# Proteome of Staphylococcus aureus USA300 cells on day 1 of culture, wild type and clpP mutant combined [1-186 of 745]

Staphylococcus aureus USA300 was grown in medium with excess glucose into stationary phase, where acetate produced from glucose acidifies the cytoplasm and damages proteins. ClpP is the proteolytic core of the ClpXP and other Clp proteases that degrade damaged or regulatory proteins. This page combines day-1 cells from the wild type and a clpP-inactivated mutant to describe what the cells contain overall.

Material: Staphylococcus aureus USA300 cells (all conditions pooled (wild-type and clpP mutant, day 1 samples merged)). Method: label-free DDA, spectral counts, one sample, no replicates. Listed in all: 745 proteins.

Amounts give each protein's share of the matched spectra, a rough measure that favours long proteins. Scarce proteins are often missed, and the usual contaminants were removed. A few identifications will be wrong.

| rank | gene name | accession | protein name | abundance (%) |
| --- | --- | --- | --- | --- |
| 1 | tufA | A0A0D1HID1 | Elongation factor Tu | 1.7 |
| 2 | gapA | P0A038 | Glyceraldehyde-3-phosphate dehydrogenase | 1.5 |
| 3 | eno | O69174 | Enolase | 1.4 |
| 4 | fusA | P68790 | Elongation factor G | 1.3 |
| 5 | clpC | A0A0U1MEM2 | ATP-dependent Clp protease ATP-binding subunit ClpC | 1.1 |
| 6 | pyk | W8UX29 | Pyruvate kinase | 1.1 |
| 7 | dnaK | P45554 | Chaperone protein DnaK | 0.96 |
| 8 | groL | A0A6J9WCF9 | Chaperonin GroEL | 0.95 |
| 9 | rpoC_1 | A0A8S1I660 | DNA-directed RNA polymerase subunit beta' | 0.89 |
| 10 | glnA | P0A040 | Glutamine synthetase | 0.88 |
| 11 | A0A0D1GIQ2 | A0A0D1GIQ2 | Probable malate:quinone oxidoreductase | 0.88 |
| 12 | fba_1 | A0A0D1JNW2 | Fructose-bisphosphate aldolase | 0.86 |
| 13 | purL_2 | A0A380EI98 | Phosphoribosylformylglycinamidine synthase subunit PurL | 0.84 |
| 14 | fda | A0A0D3QAU1 | Fructose-bisphosphate aldolase class 1 | 0.83 |
| 15 | guaB | A0AAE3D4K0 | Inosine-5'-monophosphate dehydrogenase | 0.83 |
| 16 | tkt | A0A7Z1N157 | Transketolase | 0.75 |
| 17 | pdhA | W8TMM6 | Pyruvate dehydrogenase E1 component subunit alpha | 0.74 |
| 18 | clpB | A0A5S9ETM4 | Chaperone protein ClpB | 0.73 |
| 19 | ftsZ | P0A031 | Cell division protein FtsZ | 0.72 |
| 20 | ACR79_09060 | A0A2C6ML27 | Alkyl hydroperoxide reductase subunit F | 0.72 |
| 21 | pdhD | P0A0E8 | Dihydrolipoyl dehydrogenase | 0.7 |
| 22 | pgi | A0AAP7EHB5 | Glucose-6-phosphate isomerase | 0.69 |
| 23 | fhs | A0A8G2HWA6 | Formate--tetrahydrofolate ligase | 0.68 |
| 24 | tsf | A0A389V5D9 | Elongation factor Ts | 0.68 |
| 25 | pdhB | P0A0A3 | Pyruvate dehydrogenase E1 component subunit beta | 0.66 |
| 26 | glyS | A0A0D1HXC4 | Glycine--tRNA ligase | 0.65 |
| 27 | pdhC | Q59821 | Dihydrolipoyllysine-residue acetyltransferase component of pyruvate dehydrogenase complex | 0.64 |
| 28 | acnA | A0A6B1RPX1 | Aconitate hydratase | 0.63 |
| 29 | asp23 | P0A0P8 | Alkaline shock protein 23 | 0.6 |
| 30 | rpoB | A0A0U1MGD9 | DNA-directed RNA polymerase subunit beta | 0.54 |
| 31 | atpD | A0AB74Q4K2 | ATP synthase subunit beta | 0.54 |
| 32 | pgk | P68820 | Phosphoglycerate kinase | 0.53 |
| 33 | QU38_09785 | A0AA40MHW4 | Branched-chain-amino-acid aminotransferase | 0.52 |
| 34 | guaA | A0AA40JPG5 | GMP synthase [glutamine-hydrolyzing] | 0.52 |
| 35 | rpfA | A0A0U1MMH7 | Small ribosomal subunit protein bS1 | 0.51 |
| 36 | ileS | P41972 | Isoleucine--tRNA ligase | 0.51 |
| 37 | gndA | W8TW35 | 6-phosphogluconate dehydrogenase, decarboxylating | 0.5 |
| 38 | hchA | A0A6G4N1J8 | Protein/nucleic acid deglycase HchA | 0.49 |
| 39 | E1948_01930 | A0A2W2MPT1 | FAA hydrolase family protein | 0.49 |
| 40 | folD | A0A2X2JT03 | Bifunctional protein FolD | 0.48 |
| 41 | cysK | A0A850FXK9 | Cysteine synthase | 0.47 |
| 42 | D7S40_00205 | A0A641AAT6 | Type II NADH:quinone oxidoreductase | 0.47 |
| 43 | pdxS | A0A0U1MEL5 | Pyridoxal 5'-phosphate synthase subunit PdxS | 0.46 |
| 44 | lysS | Q53638 | Lysine--tRNA ligase | 0.46 |
| 45 | ackA | A0A6B0BLW0 | Acetate kinase | 0.45 |
| 46 | ptsI | P51183 | Phosphoenolpyruvate-protein phosphotransferase | 0.45 |
| 47 | pgm_1 | W8U5L7 | 2,3-bisphosphoglycerate-independent phosphoglycerate mutase | 0.45 |
| 48 | tig | A0A7Z1S9R4 | Trigger factor | 0.44 |
| 49 | CNH36_14295 | A0AAU8WUR7 | ATP-dependent Clp protease ATP-binding subunit ClpL | 0.44 |
| 50 | uspA_2 | A0A0D1HD00 | Universal stress protein | 0.44 |
| 51 | zwf | A0A5S9I3W4 | Glucose-6-phosphate 1-dehydrogenase | 0.43 |
| 52 | adhP | A0A5F0HKR9 | Alcohol dehydrogenase | 0.43 |
| 53 | upp | A0A2X2K665 | Uracil phosphoribosyltransferase | 0.42 |
| 54 | ahpC | A0A0D1IJ21 | Alkyl hydroperoxide reductase C | 0.42 |
| 55 | glyA | A0A6A9GYI9 | Serine hydroxymethyltransferase | 0.41 |
| 56 | hxlA | A0AAP6WS30 | 3-hexulose-6-phosphate synthase | 0.41 |
| 57 | BN1321_420049 | A0A0U1MVF3 | Hydroxymethylglutaryl-CoA synthase | 0.4 |
| 58 | rplJ | A0A6G4JCX3 | Large ribosomal subunit protein uL10 | 0.38 |
| 59 | sarA | P0C1U6 | Transcriptional regulator SarA | 0.38 |
| 60 | prs_1 | A0A0D1I0H4 | Ribose-phosphate pyrophosphokinase | 0.38 |
| 61 | yqhT | A0A0U1MLQ9 | M24 family metallopeptidase | 0.37 |
| 62 | pfkA | A0A8G2M8I9 | ATP-dependent 6-phosphofructokinase | 0.37 |
| 63 | CV021_17205 | A0A7Z1SBA3 | Adenylosuccinate lyase | 0.37 |
| 64 | G0X15_02040 | A0A6G4J710 | phosphoglycerate mutase (2,3-diphosphoglycerate-dependent) | 0.37 |
| 65 | rplC_1 | A0A0D1GR95 | Large ribosomal subunit protein uL3 | 0.36 |
| 66 | pflB | A0AAX2K0N5 | Formate acetyltransferase | 0.36 |
| 67 | rpoA | A0A0D1GTM7 | DNA-directed RNA polymerase subunit alpha | 0.36 |
| 68 | pyrAB | X5DS33 | Carbamoyl phosphate synthase large chain | 0.35 |
| 69 | E1948_00665 | A0AAE2ZU57 | Diacetyl reductase [(S)-acetoin forming] | 0.34 |
| 70 | atpA | A0A2X2WY80 | ATP synthase subunit alpha | 0.34 |
| 71 | purE | A0AB74Q1T4 | N5-carboxyaminoimidazole ribonucleotide mutase | 0.33 |
| 72 | infB | A0A0U1MJB0 | Translation initiation factor IF-2 | 0.33 |
| 73 | citC | A0AAE8P9K7 | Isocitrate dehydrogenase | 0.33 |
| 74 | NCTC13131_01651 | A0A2X3W1S0 | formate dehydrogenase | 0.33 |
| 75 | efp | W8U5N1 | Elongation factor P | 0.33 |
| 76 | dnaN | P0A024 | Beta sliding clamp | 0.33 |
| 77 | eutD | W8USY9 | Phosphate acetyltransferase | 0.32 |
| 78 | NCTC10702_00868 | A0A380EDZ7 | Nucleoid-associated protein NCTC10702_00868 | 0.32 |
| 79 | purA | A0A2B7W1L9 | Adenylosuccinate synthetase | 0.32 |
| 80 | aspS | A0A0U1MMB5 | Aspartate--tRNA ligase | 0.32 |
| 81 | GO814_13975 | A0A5A8VMD0 | Transaldolase | 0.31 |
| 82 | SAMEA70146418_02214 | A0A811I6G6 | Aldehyde dehydrogenase | 0.31 |
| 83 | rpsB | A0A8G2HY81 | Small ribosomal subunit protein uS2 | 0.31 |
| 84 | thrS | A0AAW4Y8D0 | Threonine--tRNA ligase | 0.31 |
| 85 | ACR79_06230 | A0A0D6FS79 | nitric oxide dioxygenase | 0.31 |
| 86 | dps | A0A2Y1TV13 | DNA starvation/stationary phase protection protein | 0.3 |
| 87 | tpx | A0A145KYP6 | Thiol peroxidase | 0.3 |
| 88 | GAY51_05500 | A0A6B1RP77 | Glucosamine-6-phosphate isomerase | 0.3 |
| 89 | ppaC | W8TS62 | Probable manganese-dependent inorganic pyrophosphatase | 0.3 |
| 90 | D7S40_03605 | A0A641ABF2 | M20/M25/M40 family metallo-hydrolase | 0.3 |
| 91 | trxB | A0A6B1RRI1 | Thioredoxin reductase | 0.3 |
| 92 | rplD | A0AAJ4YX17 | Large ribosomal subunit protein uL4 | 0.29 |
| 93 | codY | A0A0U1MJ76 | Global transcriptional regulator CodY | 0.29 |
| 94 | ccpA | A0A6B0AIU6 | Catabolite control protein A | 0.29 |
| 95 | purM | A0A0U1MHY3 | Phosphoribosylformylglycinamidine cyclo-ligase | 0.27 |
| 96 | polA | A0A850G1E8 | DNA polymerase I | 0.27 |
| 97 | sodA_1 | A0A0D1GRH1 | Superoxide dismutase | 0.27 |
| 98 | pyrG | A0AA40MJK6 | CTP synthase | 0.27 |
| 99 | glmS | A0A6H4DNN9 | Glutamine--fructose-6-phosphate aminotransferase [isomerizing] | 0.27 |
| 100 | purC | A0A6G4QPY1 | Phosphoribosylaminoimidazole-succinocarboxamide synthase | 0.26 |
| 101 | glmM_1 | A0A0D6H967 | Phosphoglucosamine mutase | 0.26 |
| 102 | bclA | A0A0D6GTD2 | Putative long chain fatty acid-CoA ligase VraA | 0.26 |
| 103 | leuS | A0A641A5T9 | Leucine--tRNA ligase | 0.26 |
| 104 | CNH36_05600 | A0AAU8WRH2 | Pyruvate carboxylase | 0.26 |
| 105 | NCTC7878_03650 | A0A167LI41 | Xaa-His dipeptidase | 0.26 |
| 106 | metS | A0A0U1MFS7 | Methionine--tRNA ligase | 0.26 |
| 107 | purF | A0A0U1MJF5 | Amidophosphoribosyltransferase | 0.26 |
| 108 | LB359_11635 | A0AAW4Y9V0 | Molybdopterin molybdenumtransferase | 0.26 |
| 109 | ldh2 | A0A5S9I544 | L-lactate dehydrogenase | 0.25 |
| 110 | hpf | D2Z097 | Ribosome hibernation promoting factor | 0.25 |
| 111 | clpX_2 | W8U5B7 | ATP-dependent Clp protease ATP-binding subunit ClpX | 0.25 |
| 112 | argS | A0A380DMS4 | Arginine--tRNA ligase | 0.24 |
| 113 | rplF | W8U3X2 | Large ribosomal subunit protein uL6 | 0.24 |
| 114 | nusA | A0AB37XX80 | Transcription termination/antitermination protein NusA | 0.24 |
| 115 | NCTC6133_02088 | A0A380DVX8 | Uncharacterized protein conserved in bacteria | 0.23 |
| 116 | menB | X5E2H8 | 1,4-dihydroxy-2-naphthoyl-CoA synthase | 0.23 |
| 117 | GAY51_07800 | A0A6B1RPR1 | Catalase | 0.23 |
| 118 | rpsG | A0A0D1HIM3 | Small ribosomal subunit protein uS7 | 0.23 |
| 119 | hpt_1 | A0A133Q9P7 | Hypoxanthine phosphoribosyltransferase | 0.23 |
| 120 | rplB | A0A380EM85 | Large ribosomal subunit protein uL2 | 0.23 |
| 121 | gltX | A0A6B0CTA8 | Glutamate--tRNA ligase | 0.22 |
| 122 | hu | A0A0D1IX84 | DNA-binding protein | 0.22 |
| 123 | CNH36_10600 | A0A133Q195 | Aminopeptidase | 0.22 |
| 124 | sucC | W8UYB9 | Succinate--CoA ligase | 0.22 |
| 125 | NCTC5664_01591 | A0A380DRW7 | Glyoxylate reductase / Glyoxylate reductase / Hydroxypyruvate reductase | 0.22 |
| 126 | tpiA | P68823 | Triosephosphate isomerase | 0.22 |
| 127 | proS | A0A9N8F9Q0 | Proline--tRNA ligase | 0.22 |
| 128 | serS | A0A641A9E9 | Serine--tRNA ligase | 0.22 |
| 129 | rplE | W8TUC3 | Large ribosomal subunit protein uL5 | 0.22 |
| 130 | dltA | P0C397 | D-alanine--D-alanyl carrier protein ligase | 0.21 |
| 131 | D7S40_11455 | A0A641A4W5 | M42 family peptidase | 0.21 |
| 132 | gyrA | P20831 | DNA gyrase subunit A | 0.21 |
| 133 | ACR79_12645 | W8UWE2 | Thioredoxin | 0.21 |
| 134 | rnjA | A0A0D1IM32 | Ribonuclease J | 0.21 |
| 135 | deoD_2 | A0AB74Q2T6 | Purine nucleoside phosphorylase DeoD-type | 0.2 |
| 136 | pnp | A0A6B0CM52 | Polyribonucleotide nucleotidyltransferase | 0.2 |
| 137 | purQ | X5EID1 | Phosphoribosylformylglycinamidine synthase subunit PurQ | 0.2 |
| 138 | deoB | A0AAW4Y978 | Phosphopentomutase | 0.2 |
| 139 | gudB | W8TMZ7 | Glutamate dehydrogenase | 0.2 |
| 140 | EQ90_04695 | A0A2C9TNG6 | Enoyl-[acyl-carrier-protein] reductase | 0.2 |
| 141 | ftsA | A0A641AC46 | Cell division protein FtsA | 0.2 |
| 142 | pheT_1 | A0AB74Q298 | Phenylalanine--tRNA ligase beta subunit | 0.2 |
| 143 | dra_2 | A0A380DV51 | Deoxyribose-phosphate aldolase | 0.2 |
| 144 | GO814_09160 | A0A5A8VPT7 | Alpha/beta fold hydrolase | 0.2 |
| 145 | gsaB | X5E188 | Glutamate-1-semialdehyde 2,1-aminomutase | 0.2 |
| 146 | alaS | A0A0U1MM95 | Alanine--tRNA ligase | 0.19 |
| 147 | rplV | A0A0D1H5C2 | Large ribosomal subunit protein uL22 | 0.19 |
| 148 | rplA | A0A0D1HS65 | Large ribosomal subunit protein uL1 | 0.19 |
| 149 | gyrB | P0A0K8 | DNA gyrase subunit B | 0.18 |
| 150 | EQ90_13070 | A0A2C9TJ25 | Oxidoreductase | 0.18 |
| 151 | gatB | Q9RF06 | Aspartyl/glutamyl-tRNA(Asn/Gln) amidotransferase subunit B | 0.18 |
| 152 | valS | A0A0D6WDQ5 | Valine--tRNA ligase | 0.18 |
| 153 | rplL | A0A380DMU4 | Large ribosomal subunit protein bL12 | 0.18 |
| 154 | maeB | A0A380ELF0 | NADP-dependent malic enzyme | 0.18 |
| 155 | rpsD | A0A6B3IL27 | Small ribosomal subunit protein uS4 | 0.18 |
| 156 | rpsM | W8U8U6 | Small ribosomal subunit protein uS13 | 0.18 |
| 157 | cdr_1 | A0A2S6D5N3 | Coenzyme A disulfide reductase | 0.18 |
| 158 | gcvPA | A0AAE8TIU8 | Probable glycine dehydrogenase (decarboxylating) subunit 1 | 0.18 |
| 159 | ldhD | P72357 | D-lactate dehydrogenase | 0.18 |
| 160 | mscL | A0AB74Q1K7 | Large-conductance mechanosensitive channel | 0.18 |
| 161 | mecA | M1XH10 | Penicillin-binding protein 2 | 0.18 |
| 162 | GO814_02980 | U5NYY0 | Alpha/beta fold hydrolase | 0.18 |
| 163 | CV021_07940 | A0A7Z1SE42 | Aspartate aminotransferase | 0.17 |
| 164 | citZ | A0A380E2L7 | Citrate synthase | 0.17 |
| 165 | ACR79_01820 | A0A0D6HH90 | Aminopeptidase P family protein | 0.17 |
| 166 | nagA | A0AAN2D617 | N-acetylglucosamine-6-phosphate deacetylase | 0.17 |
| 167 | asnS | A0A0Z3S000 | Asparagine--tRNA ligase | 0.17 |
| 168 | cysS | A0A850FYX4 | Cysteine--tRNA ligase | 0.17 |
| 169 | ACR79_05030 | A0A1S6C723 | Pahtogenicity island protein | 0.17 |
| 170 | BN1321_130035 | A0A0U1MEQ7 | Putative pyridoxal phosphate-dependent acyltransferase | 0.17 |
| 171 | GAY51_09180 | A0A6A9GVF4 | SDR family NAD(P)-dependent oxidoreductase | 0.16 |
| 172 | trpS | W8U075 | Tryptophan--tRNA ligase | 0.16 |
| 173 | hprK | A0A6A8FX48 | HPr kinase/phosphorylase | 0.16 |
| 174 | nagD | A0AAE8TIZ6 | Acid sugar phosphatase | 0.16 |
| 175 | yhbO | W8U9M4 | DJ-1/PfpI/YhbO family deglycase/protease | 0.16 |
| 176 | recA | P68845 | Protein RecA | 0.16 |
| 177 | ACR79_06125 | A0A0D6GFT0 | Glycosyl transferase family 2 | 0.16 |
| 178 | purD | A0AAE8TJ87 | Phosphoribosylamine--glycine ligase | 0.16 |
| 179 | uvrA | A0AB72YSI2 | UvrABC system protein A | 0.16 |
| 180 | ezrA | A0AAE2ZWC1 | Septation ring formation regulator EzrA | 0.16 |
| 181 | AS572_07905 | A0A229LV12 | 6-phosphogluconolactonase | 0.16 |
| 182 | rplU | Q93EP0 | Large ribosomal subunit protein bL21 | 0.16 |
| 183 | ctc | A0A0D1ICH8 | Large ribosomal subunit protein bL25 | 0.15 |
| 184 | purK | A0A641ABD5 | N5-carboxyaminoimidazole ribonucleotide synthase | 0.15 |
| 185 | pepA_1 | A0A2S6D5Q6 | Probable cytosol aminopeptidase | 0.15 |
| 186 | sufC | A0A0D1IDK8 | ABC superfamily ATP binding cassette transporter, ABC protein | 0.15 |

Translation factors and glycolytic enzymes lead the list, with elongation factor Tu, glyceraldehyde-3-phosphate dehydrogenase and enolase at the top. All four subunits of the pyruvate dehydrogenase complex rank high, and acetate kinase is also prominent, which fits glucose being converted to acetate. Chaperones and Clp ATPases (ClpC, ClpB, ClpL, DnaK, GroEL) and alkyl hydroperoxide reductase are abundant as well, as expected for cells handling protein damage and oxidative stress; the material combines two genotypes.